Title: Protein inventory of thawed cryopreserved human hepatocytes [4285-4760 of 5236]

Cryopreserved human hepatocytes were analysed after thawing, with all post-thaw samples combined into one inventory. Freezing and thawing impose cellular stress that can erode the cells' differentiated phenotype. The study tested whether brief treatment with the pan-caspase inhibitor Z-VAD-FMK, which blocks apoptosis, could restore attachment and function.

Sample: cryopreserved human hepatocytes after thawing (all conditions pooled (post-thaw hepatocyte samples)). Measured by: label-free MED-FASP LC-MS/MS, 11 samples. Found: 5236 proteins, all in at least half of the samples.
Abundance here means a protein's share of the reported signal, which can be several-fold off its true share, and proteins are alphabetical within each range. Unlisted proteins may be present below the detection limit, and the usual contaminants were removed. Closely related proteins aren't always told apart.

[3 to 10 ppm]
RNMT
SMARCA1
WDR55

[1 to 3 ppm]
AATF
ABRAXAS2
ACOT7
ACTR10
ADA
ADIRF
ADSS2
AGO1
AGTRAP
AIFM2
AKAP7
ALG13
ANAPC1
ANKLE2
ANXA3
APIP
APOBEC3F
APTX
ARB2A
ARFGAP3
ARHGAP12
ARHGAP17
ARHGEF1
ARIH1
ARL15
ARL5B/ARL5A
ASB9
ATG5
ATM
ATP2B4
ATP2C1
ATP6AP2
ATP6V1D
BAZ2A
BCCIP
BCL7C
BICD2
BIRC6
BLTP3B
BOLA2
BORCS7
BRAT1
BTAF1
BTN2A1/BTN2A2
BUD31
C19orf12
C1orf174
C2
C2CD5
C4BPB
C6orf120
C8B
CACFD1
CAPN7
CASP7
CC2D1B
CCDC134
CCNT1
CD99
CDC23
CDC34
CDK12
CENPC
CETN2
CFHR3
CHCHD1
CHCHD5
CHD1L
CHLSN
CIAO3
CNOT3
COA7
COG2
COG6
COMMD1
COMMD4
COQ8B
CORO2A
COTL1
CREBBP
CSRP2
CTDP1
CTDSP1
CTNNAL1
CTPS2
CWC22
CWF19L1
CYBB
CYRIB
DBR1
DCTN4
DDX31
DDX55
DENND11
DENND2D
DHRS11
DHX58
DIMT1
DIPK2A
DNAJB6
DNAJB9
DOCK4
DOCK5
DYNLT1
ELP2
ELP3
EMC8
ENAH
ENGASE
EPB41L4B
EPS8
EPX
EVL
EXOC1
F10
F8A1
FAM210B
FAM241B
FBXL8
FBXO3
FBXO7
FBXW11/BTRC
FES
FKBP1A
FKBP7
FLVCR2
FOXK1
FRG1
FRRS1
G0S2
GALNT1
GCA
GCFC2
GCH1
GDAP2
GID8
GIPC2
GLA
GNB2L1
GOLGA1
GOLM1
GPAT3
GPAT4
GPR107
GPX7
GRN
GSTM4
HDAC2
HGH1
HKDC1
HLA-DRB1
HMGCR
HNF1A
HOMER2
HOOK2
HSF1
HSPA14
HYAL1
HYCC2
ICMT
IFIH1
IFIT2
IFT27
IGKV1-33/IGKV1D-33/IGKV1-17/…
IGKV3-20/IGKV3D-20
IKBKB
IL1RAP
INTS10
INTS12
INTS2
INTS7
INTS8
INTS9
IRF2BP1
IRF6
ITGB3
ITM2B
KBTBD11
KDM2A
KDM5A
KLHDC7A
KLKB1
KRI1
KRT19
LCAT
LDLRAP1
LIMS1
LIPT2
LLPH
LRATD2
LRCH1
LRRC8A
LRSAM1
MACO1
MAFF
MAGED2
MAGI3
MANBA
MANEA
MAP2K4
MAP3K20
MAPRE3
MARCHF6
MARCKSL1
MASP1
MBD2
MBNL2
MCRIP2
MED1
MED14
MED23
MEN1
METTL14
METTL15
METTL3
MICU1
MLF2
MLH1
MMGT1
MON1B
MORF4L2
MOSPD2
MPP1
MRPL42
MRPL57
MTG1
MYL6B
NAE1
NCOA2
NCOR1
NELFA
NEPRO
NFIX
NFYC
NHLRC1
NIP7
NIPAL1
NIPBL
NKRF
NKTR
NME6
NMNAT3
NMRK1
NOL3
NOM1
NOP53
NPC1
NPEPL1
NPRL2
NPRL3
NR3C1
NRDE2
NSMCE4A
NSUN6
NT5C2
NTHL1
NUBP1
NUDT2
NUFIP2
OCRL
OGT
ONECUT1/ONECUT2/ONECUT3
OVCA2
OXR1
P4HA2
PAAF1
PAIP1
PAK4
PALLD
PAN2
PARP14
PARP4
PAXBP1
PCDH1
PCDHGA9
PCMTD1
PDCD4
PDK4
PEX26
PFDN4
PGP
PGPEP1
PHC3
PHF14
PHF23
PICK1
PIGK
PIGT
PIGV
PIK3C3
PIP4K2B
PLA2G15
PLBD2
PLCB3
PLEKHA1
PLEKHG3
POGLUT2
POLR1A
POM121C/POM121
PPIL4
PPP1R18
PPP1R3B
PPP3CA
PQBP1
PREPL
PRKACB
PRKRA
PROS1
PSMG1
PSMG3
PTK2
PTRH1
PUDP
PVR
QRICH1
QSOX2
RAB20
RAB22A
RAB23
RAB4B
RABEP1
RABEPK
RBBP6
RBM33
RBM6
RCOR1
RETREG1
RETREG2
RFC1
RHBDD3
RIC8A
RNF14
RPF1
RPP25L
RPRD2
RPUSD3
RRM1
RRM2B
RSRC1
RUFY3
RWDD2B
S100A12
S100A14
SAP130
SCRN3
SCYL2
SELENOS
SEMA4G
SERAC1
SERINC5
SESN2
SETD3
SH3BGRL
SHOC2
SHROOM1
SIDT2
SIPA1L1
SLAIN2
SLC16A7
SLC1A4
SLC25A23
SLC25A26
SLC25A28
SLC25A32
SLC2A13
SLC35B3
SLC38A7
SLC41A3
SLC4A2
SMC5
SMC6
SMCHD1
SMPD1
SNIP1
SNRNP27
SNTA1
SNX12
SNX7
SOWAHB
SP1
SRM
SS18L1
STAM
STARD3
STARD7
STAT6
STK26
STRBP
STRN
STS
STX10
STX16
SYBU
SYT7
SZRD1
TAF4
TAF6L
TAF8
TARBP2
TBC1D23
TBC1D2B
TBC1D30
TBCD
TBCE
TES
THBS1
THG1L
THNSL2
THOC3
THOC5
TMEM126B
TMEM150C
TMEM175
TMEM181
TMEM223
TMEM230
TMEM263
TMEM47
TMEM65
TMEM68
TMEM9/TMEM9B
TNFAIP8L1
TNPO2
TPM4
TPRG1L
TRADD
TRAF4
TRAPPC4
TRAPPC6B
TRAPPC8
TRIM24
TRIM4
TRIP4
TRMT11
TRMT112
TRUB1
TTC1
TTC19
UBE2J1
UBE2Z
UBR5
UBXN7
UNC93B1
UQCC5
USP30
USP40
UTP18
UTP6
VASN
VMA12
VPS13D
VPS16
VPS33A
VPS33B
VPS41
WASF2
WASH6P
WASL
WDR6
WTAP
YBX2
YTHDF2
ZC3H13
ZC3H7B
ZDHHC5
ZHX2
ZMYM3/ZMYM4
ZMYND8
ZNF346
ZNF512B
ZNF574
ZNRD2
ZNRF2